== lytF (Peptidoglycan endopeptidase LytF) in Bacillus subtilis ==

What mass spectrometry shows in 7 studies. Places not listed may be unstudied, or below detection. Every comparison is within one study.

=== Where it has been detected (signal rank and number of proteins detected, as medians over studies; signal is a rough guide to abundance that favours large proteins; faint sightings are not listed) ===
- cultured cells  #670 of 1700 (6 studies, 290 to 1100)
- pellicle biofilm  #1100 of 2500 (1 study)

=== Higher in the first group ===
- transition phase vs late exponential phase, ymcA deletion [Bacillus subtilis 168 cells grown in LB]: 1.7× (n=4)

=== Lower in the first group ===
- 75 g/L surfactin (10 min) vs untreated [Bacillus subtilis strain 168 (KM0) cells grown in mineral salt medium]: 2.6× (n=3)
- 3% ethanol (60 min) vs untreated [Bacillus subtilis PY79 wild-type cells]: 1.9× (n=3)
- 3% ethanol (60 min) vs untreated, in stressosome deletion strain [Bacillus subtilis PY79 cells with clean deletion of rsbRA-rsbS and all other stressosome components]: 1.6× (n=3)
- ymcA deletion vs wild type, late exponential phase [Bacillus subtilis 168 cells grown in LB]: 3.1× (n=4)
- ymcA deletion vs (p)ppGpp0 parent, late exponential phase [Bacillus subtilis 168 cells grown in LB]: quantified only in ppGpp0 late exp. (n=4)
- 20 h vs 8 h of biofilm growth [pellicle biofilm of Bacillus subtilis NCIB 3610]: 190× (n=3)
- 32 h vs 8 h of biofilm growth [pellicle biofilm of Bacillus subtilis NCIB 3610]: 52× (n=3)